## Lipids in sorted microglia from 16-month-old APP knock-in versus control mice (positive mode)

Microglia were sorted from the brains of 16-month-old mice carrying an amyloid precursor protein (APP) knock-in, which models Alzheimer's disease amyloid pathology, and from age-matched mice without it. Both groups have intact Gpr34. Lipids were measured with a targeted positive-mode LC-MS/MS panel.

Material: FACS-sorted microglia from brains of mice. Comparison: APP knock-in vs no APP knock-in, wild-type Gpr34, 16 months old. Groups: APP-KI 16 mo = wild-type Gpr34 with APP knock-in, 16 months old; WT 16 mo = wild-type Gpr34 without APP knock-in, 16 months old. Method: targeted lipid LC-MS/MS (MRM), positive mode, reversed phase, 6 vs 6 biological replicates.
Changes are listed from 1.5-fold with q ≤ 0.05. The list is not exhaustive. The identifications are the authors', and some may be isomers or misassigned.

Of 60 compounds tested, 8 were higher and 4 lower in “APP-KI 16 mo” than in “WT 16 mo”.

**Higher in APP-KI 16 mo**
compound,factor,replicates agreeing
CE 20:4,8.5-fold,6/6
CE 18:2,3.1-fold,6/6
CE 16:1,2.2-fold,6/6
Cer 18:1;O2/16:0,1.9-fold,6/6
PE 36:4,1.8-fold,6/6
Cer 18:1;O2/18:0,1.7-fold,6/6
PE 38:6,1.6-fold,6/6
PE 34:1,1.6-fold,6/6

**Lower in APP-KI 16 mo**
metabolite,factor,replicates agreeing
DG 18:0_22:6,2.7-fold,6/6
SHexCer 18:1;O2/18:0,2-fold,6/6
DG 18:1_20:4,1.6-fold,6/6
PC 38:4,1.6-fold,6/6

Cholesteryl esters lead the increases, with cholesteryl arachidonate rising about 8.5-fold, along with two ceramides and several phosphatidylethanolamines. Two diglycerides, PC 38:4 and a sulfatide are lower. Sulfatides are major myelin lipids, so their level in sorted microglia may partly reflect myelin that the cells have engulfed or that was carried over during sorting.